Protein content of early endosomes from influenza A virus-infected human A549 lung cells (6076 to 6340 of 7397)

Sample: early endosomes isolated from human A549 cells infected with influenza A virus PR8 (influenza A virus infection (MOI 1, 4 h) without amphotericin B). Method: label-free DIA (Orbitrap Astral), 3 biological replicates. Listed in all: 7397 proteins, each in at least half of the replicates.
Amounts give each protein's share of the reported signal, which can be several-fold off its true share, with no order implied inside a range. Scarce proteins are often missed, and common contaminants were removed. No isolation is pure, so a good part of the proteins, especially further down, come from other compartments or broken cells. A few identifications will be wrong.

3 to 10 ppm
symbol,protein_name,usual_location
A4UCT6,Amyloid-like protein 1 isoform 1,
A8K3C1,cDNA FLJ78510,
A8KAL2,Golgin subfamily A member 5,
ABCA7,Phospholipid-transporting ATPase ABCA7,cell membrane and Golgi
ABCB8,Mitochondrial potassium channel ATP-binding subunit,mitochondrion
ABCB9,ABC-type oligopeptide transporter ABCB9,lysosome
ABHD2,Monoacylglycerol lipase ABHD2,cell projection and cilium
ABHD5,1-acylglycerol-3-phosphate O-acyltransferase ABHD5,cytoplasm and lipid droplet
ABLIM3,Actin-binding LIM protein 3,cytoplasm
ACADS,"Short-chain specific acyl-CoA dehydrogenase, mitochondrial",mitochondrion
ACAT2,"Acetyl-CoA acetyltransferase, cytosolic",cytoplasm and cytosol
ACP7,Acid phosphatase type 7,secreted
ACTL6A,Actin-like protein 6A,nucleus
ADAMTS15,A disintegrin and metalloproteinase with thrombospondin motifs 15,secreted and extracellular space
ADO,2-aminoethanethiol dioxygenase,
AGPAT4,1-acyl-sn-glycerol-3-phosphate acyltransferase delta,endoplasmic reticulum
AGTPBP1,Cytosolic carboxypeptidase 1,cytoplasm and cytosol
AJUBA,LIM domain-containing protein ajuba,cytoplasm and cytoskeleton
AKAP11,A-kinase anchor protein 11,cytoplasm and cytoskeleton
AKAP8L,A-kinase anchor protein 8-like,nucleus and pml body
ALMS1,Centrosome-associated protein ALMS1,cytoplasm and cytoskeleton
ALPK2,Alpha-protein kinase 2,basolateral cell membrane
AMOT,Angiomotin,cell junction and tight junction
ANAPC5,Anaphase-promoting complex subunit 5,nucleus and cytoplasm
ANKRD16,Ankyrin repeat domain-containing protein 16,cytoplasm and nucleus
AOC3,Amine oxidase [copper-containing] 3,cell membrane
ARAP1,"Arf-GAP with Rho-GAP domain, ANK repeat and PH domain-containing protein 1",cytoplasm and Golgi
ARL4A,ADP-ribosylation factor-like protein 4A,cell membrane and cytoplasm
ASL,Argininosuccinate lyase,
ATRX,Transcriptional regulator ATRX,nucleus and chromosome
AURKB,Aurora kinase B,nucleus and chromosome
B3GLCT,"Beta-1,3-glucosyltransferase",endoplasmic reticulum
BAMBI,BMP and activin membrane-bound inhibitor homolog,membrane
BCORL1,BCL-6 corepressor-like protein 1,nucleus
BNIP2,BCL2/adenovirus E1B 19 kDa protein-interacting protein 2,cytoplasm and perinuclear region
BRD3,Bromodomain-containing protein 3,nucleus and chromosome
C1R,Complement C1r subcomponent,secreted and cell surface
C2orf72,Uncharacterized protein C2orf72,
CACNA2D2,Voltage-dependent calcium channel subunit alpha-2/delta-2,membrane
CDV3,Protein CDV3 homolog,cytoplasm
CELF1,CUGBP Elav-like family member 1,nucleus and cytoplasm
CENPS,Centromere protein S,nucleus and chromosome
CEP350,Centrosome-associated protein 350,cytoplasm and cytoskeleton
CERS1,Ceramide synthase 1,endoplasmic reticulum
CFDP1,Craniofacial development protein 1,chromosome and centromere
CHCHD6,MICOS complex subunit MIC25,mitochondrion
CHRNA5,Neuronal acetylcholine receptor subunit alpha-5,synaptic cell membrane and cell membrane
CHTOP,Chromatin target of PRMT1 protein,nucleus and nucleolus
CIC,Protein capicua homolog,nucleus
CMAS,N-acylneuraminate cytidylyltransferase,nucleus
CPEB2,Cytoplasmic polyadenylation element-binding protein 2,cytoplasm
CRISPLD1,Cysteine-rich secretory protein LCCL domain-containing 1,secreted
CTCF,Transcriptional repressor CTCF,nucleus and nucleoplasm
CWC25,Pre-mRNA-splicing factor CWC25 homolog,nucleus
CYTH1,Cytohesin-1,cell membrane and cytoplasm
DCAF1,DDB1- and CUL4-associated factor 1,cytoplasm and nucleus
DCK,Deoxycytidine kinase,nucleus
DCLK2,Serine/threonine-protein kinase DCLK2,cytoplasm and cytoskeleton
DDX28,Probable ATP-dependent RNA helicase DDX28,nucleus and mitochondrion
DDX50,ATP-dependent RNA helicase DDX50,nucleus and nucleolus
DENND6A,Protein DENND6A,recycling endosome and cytoplasm
DEPTOR,DEP domain-containing mTOR-interacting protein,lysosome
DHRS11,Dehydrogenase/reductase SDR family member 11,secreted
DKFZp686L11144,Fibronectin,
DKK3,Dickkopf-related protein 3,secreted
DMKN,Dermokine,secreted
DOP1B,Protein DOP1B,early endosome membrane and Golgi
DPP8,Dipeptidyl peptidase 8,cytoplasm
DPY30,Protein dpy-30 homolog,nucleus and Golgi
DTL,Denticleless protein homolog,nucleus and cytoplasm
DTX4,E3 ubiquitin-protein ligase DTX4,cytoplasm
DUS3L,tRNA-dihydrouridine(47) synthase [NAD(P)(+)]-like,
DYM,Dymeclin,cytoplasm and Golgi
DYNC2I2,Cytoplasmic dynein 2 intermediate chain 2,cytoplasm and cytoskeleton
EFCAB7,EF-hand calcium-binding domain-containing protein 7,cell projection and cilium membrane
EIF4G3,Eukaryotic translation initiation factor 4 gamma 3,
ELOVL7,Very long chain fatty acid elongase 7,endoplasmic reticulum
ELP6,Elongator complex protein 6,cytoplasm and nucleus
EPHX2,Bifunctional epoxide hydrolase 2,cytoplasm and peroxisome
ERC2,ERC protein 2,cytoplasm and synapse
ERCC1,DNA excision repair protein ERCC-1,nucleus and cytoplasm
ESYT3,Extended synaptotagmin-3,cell membrane and endoplasmic reticulum
FAM76B,Protein FAM76B,nucleus
FAP,Prolyl endopeptidase FAP,cell surface and cell membrane
FBXO22,F-box only protein 22,cytoplasm and nucleus
FEM1B,Protein fem-1 homolog B,cytoplasm and nucleus
FGFR4,Fibroblast growth factor receptor 4,cell membrane and endosome
FHIP2B,FHF complex subunit HOOK-interacting protein 2B,
FMN2,Formin-2,cytoplasm and cytoskeleton
FRA10AC1,Protein FRA10AC1,nucleus
GBP2,Guanylate-binding protein 2,cytoplasmic vesicle membrane and Golgi
GCSH,"Glycine cleavage system H protein, mitochondrial",mitochondrion
GID8,Glucose-induced degradation protein 8 homolog,cytoplasm and nucleus
GK,Glycerol kinase,mitochondrion and nucleus
GLMP,Glycosylated lysosomal membrane protein,lysosome
GPC2,Glypican-2,cell membrane and secreted
GPC4,Glypican-4,cell membrane and secreted
GPRIN3,G protein-regulated inducer of neurite outgrowth 3,
GRB7,Growth factor receptor-bound protein 7,cytoplasm and cell junction
GSK3B,Glycogen synthase kinase-3 beta,cytoplasm and nucleus
GSTCD,Glutathione S-transferase C-terminal domain-containing protein,cytoplasm
GTF2H4,General transcription factor IIH subunit 4,nucleus
GTF3C2,General transcription factor 3C polypeptide 2,nucleus
HERC5,E3 ISG15--protein ligase HERC5,cytoplasm and perinuclear region
HIBCH,"3-hydroxyisobutyryl-CoA hydrolase, mitochondrial",mitochondrion
HNRPA3,"Heterogeneous nuclear ribonucleoprotein A3, isoform CRA_a",
IFI16,Gamma-interferon-inducible protein 16,nucleus and cytoplasm
IFRD2,Interferon-related developmental regulator 2,
IFT46,Intraflagellar transport protein 46 homolog,cytoplasm and cytoskeleton
IFT57,Intraflagellar transport protein 57 homolog,cell projection and cilium
IL37,Interleukin-37,cytoplasm and cytosol
INTS7,Integrator complex subunit 7,nucleus and chromosome
IRAK4,Interleukin-1 receptor-associated kinase 4,cytoplasm
ISY1,Pre-mRNA-splicing factor ISY1 homolog,nucleus
ITPRIPL2,"Inositol 1,4,5-trisphosphate receptor-interacting protein-like 2",membrane
KCTD12,BTB/POZ domain-containing protein KCTD12,presynaptic cell membrane and postsynaptic cell membrane
KSR1,Kinase suppressor of Ras 1,cytoplasm and membrane
KXD1,KxDL motif-containing protein 1,lysosome
LLPH,Protein LLP homolog,nucleus and nucleolus
LRG1,Leucine-rich alpha-2-glycoprotein,secreted
LRRK2,Leucine-rich repeat serine/threonine-protein kinase 2,cytoplasmic vesicle and perikaryon
LTBP1,Latent-transforming growth factor beta-binding protein 1,secreted and extracellular space
LYPLA2,Acyl-protein thioesterase 2,cytoplasm
LYSMD2,LysM and putative peptidoglycan-binding domain-containing protein 2,
MACO1,Macoilin,nucleus and cell projection
MAIP1,"m-AAA protease-interacting protein 1, mitochondrial",mitochondrion
MAP1A,Microtubule-associated protein 1A,cytoplasm and cytoskeleton
MAP2K4,Dual specificity mitogen-activated protein kinase kinase 4,cytoplasm and nucleus
MAP4K5,Mitogen-activated protein kinase kinase kinase kinase 5,cytoplasm
MAPKAPK2,MAP kinase-activated protein kinase 2,cytoplasm and nucleus
MARCHF7,E3 ubiquitin-protein ligase MARCHF7,cytoplasm
MARCHF8,E3 ubiquitin-protein ligase MARCHF8,Golgi and endoplasmic reticulum
MATN2,Matrilin-2,secreted
MCFD2,Multiple coagulation factor deficiency protein 2,endoplasmic reticulum and Golgi
MCOLN3,Mucolipin-3,cell membrane and early endosome membrane
MDGA1,MAM domain-containing glycosylphosphatidylinositol anchor protein 1,cell membrane
ME3,"NADP-dependent malic enzyme, mitochondrial",mitochondrion
MED18,Mediator of RNA polymerase II transcription subunit 18,nucleus
METTL1,tRNA (guanine-N(7)-)-methyltransferase,nucleus
MFAP3,Microfibril-associated glycoprotein 3,cell membrane
MGAM,Maltase-glucoamylase,apical cell membrane
MINDY3,Ubiquitin carboxyl-terminal hydrolase MINDY-3,nucleus
MKRN2,E3 ubiquitin-protein ligase makorin-2,cytoplasm and nucleus
MLYCD,"Malonyl-CoA decarboxylase, mitochondrial",cytoplasm and mitochondrion
MME,Neprilysin,cell membrane
MOSPD3,Motile sperm domain-containing protein 3,membrane
MROH1,Maestro heat-like repeat-containing protein family member 1,lysosome
MRPL34,Large ribosomal subunit protein bL34m,mitochondrion
MRPL55,Large ribosomal subunit protein mL55,mitochondrion
MRTFA,Myocardin-related transcription factor A,cytoplasm and nucleus
MSH3,DNA mismatch repair protein Msh3,
MSTO1,Protein misato homolog 1,mitochondrion and cytoplasm
MTHFSD,Methenyltetrahydrofolate synthetase domain containing,
MTR,Methionine synthase,cytoplasm
MVB12B,Multivesicular body subunit 12B,endosome and late endosome membrane
MYO1H,Unconventional myosin-Ih,
MYO9A,Unconventional myosin-IXa,membrane and cytoplasm
MYT1L,Myelin transcription factor 1-like protein,nucleus and chromosome
NAB2,NGFI-A-binding protein 2,nucleus
NADK2,"NAD kinase 2, mitochondrial",mitochondrion
NBEA,Neurobeachin,cytoplasm and membrane
NIPSNAP3A,Protein NipSnap homolog 3A,cytoplasm and cytosol
NMRAL1,NmrA-like family domain-containing protein 1,cytoplasm and perinuclear region
NOP14,Nucleolar protein 14,nucleus and nucleolus
NPHP4,Nephrocystin-4,cytoplasm and cytoskeleton
NT5C,"5'(3')-deoxyribonucleotidase, cytosolic type",cytoplasm
NVL,Nuclear valosin-containing protein-like,nucleus and nucleoplasm
ORC4,Origin recognition complex subunit 4,nucleus
PC,"Pyruvate carboxylase, mitochondrial",mitochondrion
PCID2,PCI domain-containing protein 2,cytoplasm and nucleus
PDE12,"2',5'-phosphodiesterase 12",mitochondrion
PDXP,Chronophin,cytoplasm and cytosol
PHAF1,Phagosome assembly factor 1,cytoplasm and preautophagosomal structure
PIGL,N-acetylglucosaminyl-phosphatidylinositol de-N-acetylase,endoplasmic reticulum
PINX1,PIN2/TERF1-interacting telomerase inhibitor 1,nucleus and nucleolus
PITPNM1,Membrane-associated phosphatidylinositol transfer protein 1,cytoplasm and Golgi
PLXNA3,Plexin-A3,cell membrane
PMPCB,Mitochondrial-processing peptidase subunit beta,mitochondrion
PNPLA2,Patatin-like phospholipase domain-containing protein 2,lipid droplet and cell membrane
POLR2J/POLR2J2/POLR2J3,DNA-directed RNA polymerase II subunit RPB11-a,nucleus
PPP1R13B,Apoptosis-stimulating of p53 protein 1,cytoplasm and nucleus
PPP1R15B,Protein phosphatase 1 regulatory subunit 15B,
PRKX,cAMP-dependent protein kinase catalytic subunit PRKX,cytoplasm and nucleus
PTRHD1,Putative peptidyl-tRNA hydrolase PTRHD1,
PYCR3,Pyrroline-5-carboxylate reductase 3,cytoplasm
PYGM,"Glycogen phosphorylase, muscle form",
Q9BY48,Zinc transporter,
QPCT,Glutaminyl-peptide cyclotransferase,secreted
QTRT2,Queuine tRNA-ribosyltransferase accessory subunit 2,cytoplasm and mitochondrion
RAB30,Ras-related protein Rab-30,membrane and Golgi
RAD23A,UV excision repair protein RAD23 homolog A,nucleus
RAD54B,DNA repair and recombination protein RAD54B,nucleus
RBM24/RBM38,RNA-binding protein 24,nucleus and cytoplasm
RFWD3,E3 ubiquitin-protein ligase RFWD3,nucleus and pml body
RGPD8/RGPD5,RANBP2-like and GRIP domain-containing protein 8,
RGS17,Regulator of G-protein signaling 17,membrane and synapse
RIT1,GTP-binding protein Rit1,cell membrane
RND3,Rho-related GTP-binding protein RhoE,Golgi
RNF10,E3 ubiquitin-protein ligase RNF10,cytoplasm and nucleus
RNF135,E3 ubiquitin-protein ligase RNF135,cytoplasm and stress granule
RPS6KA6,Ribosomal protein S6 kinase alpha-6,cytoplasm and cytosol
RRS1,Ribosome biogenesis regulatory protein homolog,nucleus and nucleolus
S1PR2,Sphingosine 1-phosphate receptor 2,cell membrane
SCML2,Sex comb on midleg-like protein 2,nucleus
SELENOF,Selenoprotein F,endoplasmic reticulum
SGK3,Serine/threonine-protein kinase Sgk3,cytoplasmic vesicle and early endosome
SH3BP5L,SH3 domain-binding protein 5-like,
SIRT2,NAD-dependent protein deacetylase sirtuin-2,nucleus and cytoplasm
SIRT5,"NAD-dependent protein deacylase sirtuin-5, mitochondrial",mitochondrion and cytoplasm
SLC16A9,Monocarboxylate transporter 9,cell membrane
SLC25A44,Solute carrier family 25 member 44,mitochondrion
SLC44A3,Choline transporter-like protein 3,membrane
SLC45A1,Proton-associated sugar transporter A,membrane
SLX9,Ribosome biogenesis protein SLX9 homolog,nucleus and nucleolus
SMAD6,Mothers against decapentaplegic homolog 6,nucleus
SMAD7,Mothers against decapentaplegic homolog 7,nucleus and cytoplasm
SMG6,Telomerase-binding protein EST1A,nucleus and nucleolus
SNRNP27,U4/U6.U5 small nuclear ribonucleoprotein 27 kDa protein,nucleus
SORCS2,VPS10 domain-containing receptor SorCS2,cell membrane and cell projection
SOS1,Son of sevenless homolog 1,
SPANXB1,Sperm protein associated with the nucleus on the X chromosome B1,cytoplasm and nucleus
SPATA20,Spermatogenesis-associated protein 20,secreted
SPTB,"Spectrin beta chain, erythrocytic",cytoplasm and cytoskeleton
SRRM1,Serine/arginine repetitive matrix protein 1,nucleus
SSH2,Protein phosphatase Slingshot homolog 2,cytoplasm and cytoskeleton
ST3GAL3,"CMP-N-acetylneuraminate-beta-1,4-galactoside alpha-2,3-sialyltransferase",Golgi and secreted
STC2,Stanniocalcin-2,secreted
STK32C,Serine/threonine-protein kinase 32C,
STK38,Serine/threonine-protein kinase 38,nucleus and cytoplasm
STMN3,Stathmin-3,Golgi and cell projection
SUPT6H,Transcription elongation factor SPT6,nucleus
SUSD1,Sushi domain-containing protein 1,membrane
TARS3,"Threonine--tRNA ligase 2, cytoplasmic",cytoplasm and nucleus
TASOR,Protein TASOR,nucleus and chromosome
TBC1D25,TBC1 domain family member 25,cytoplasm and cytoplasmic vesicle
TBXAS1,Thromboxane-A synthase,endoplasmic reticulum
TCP11L1,T-complex protein 11-like protein 1,
TDP2,Tyrosyl-DNA phosphodiesterase 2,nucleus and pml body
TDRD7,Tudor domain-containing protein 7,cytoplasm
TDRP,Testis development-related protein,nucleus and cytoplasm
TFB1M,"Dimethyladenosine transferase 1, mitochondrial",mitochondrion
THBS4,Thrombospondin-4,endoplasmic reticulum and sarcoplasmic reticulum
THOC6,THO complex subunit 6,nucleus
TIMM17B,Mitochondrial import inner membrane translocase subunit Tim17-B,mitochondrion
TIMMDC1,"Complex I assembly factor TIMMDC1, mitochondrial",mitochondrion
TNRC6B,Trinucleotide repeat-containing gene 6B protein,cytoplasm and p-body
TOE1,Target of EGR1 protein 1,nucleus and nucleolus
TOMM40L,Mitochondrial import receptor subunit TOM40B,mitochondrion
TOX4,TOX high mobility group box family member 4,nucleus and chromosome
TRAF1,TNF receptor-associated factor 1,
TRIM33,E3 ubiquitin-protein ligase TRIM33,nucleus
TRIM38,E3 ubiquitin-protein ligase TRIM38,cytoplasm
TXNDC16,Thioredoxin domain-containing protein 16,secreted and endoplasmic reticulum
UGT1A6,UDP-glucuronosyltransferase 1A6,microsome and endoplasmic reticulum
UNK,RING finger protein unkempt homolog,cytoplasm
UROD,Uroporphyrinogen decarboxylase,cytoplasm and cytosol
USP43,Ubiquitin carboxyl-terminal hydrolase 43,
VSIR,V-type immunoglobulin domain-containing suppressor of T-cell activation,cell membrane
WDCP,WD repeat and coiled-coil-containing protein,
WDR35,WD repeat-containing protein 35,cytoplasm and cytoskeleton
WDR4,tRNA (guanine-N(7)-)-methyltransferase non-catalytic subunit WDR4,nucleus and chromosome
WDR73,Integrator complex assembly factor WDR73,cytoplasm and cytoskeleton
ZCCHC2,Zinc finger CCHC domain-containing protein 2,
ZMYM4,Zinc finger MYM-type protein 4,
ZNF830,Zinc finger protein 830,nucleus and chromosome